== Dmel\CG10562 – GH10454p, Drosophila melanogaster ==

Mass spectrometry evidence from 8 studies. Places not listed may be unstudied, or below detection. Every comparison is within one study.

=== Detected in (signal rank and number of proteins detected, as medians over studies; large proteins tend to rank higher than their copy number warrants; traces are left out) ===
whole body  no. 1100 of 4300 (2 studies, 570 to 1700)
larva  no. 1600 of 5100 (2 studies, 1100 to 2200)
head  no. 2100 of 5300 (3 studies, 1800 to 2300)
prepupa  no. 3000 of 6900 (1 study)

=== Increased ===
dissected guts of adult male Drosophila melanogaster; P. entomophila infection (6 h) vs uninfected: 1.6x (n=5)
dissected guts of adult male Drosophila melanogaster; P. entomophila infection (16 h) vs uninfected: 1.6x (n=5)
indirect flight muscles of adult Drosophila melanogaster; salm knockdown vs wild type: 1.4x (n=2)
whole third instar Drosophila melanogaster larvae; heterozygous tim14 mutation vs mtDNA mutator alone: 2x (n=4)
Drosophila melanogaster prepupae; Lsp2 knockdown vs control: 1.6x (n=6)

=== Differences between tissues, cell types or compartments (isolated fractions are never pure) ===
Drosophila melanogaster; jump muscle vs flight muscle: 1.7x higher (n=2)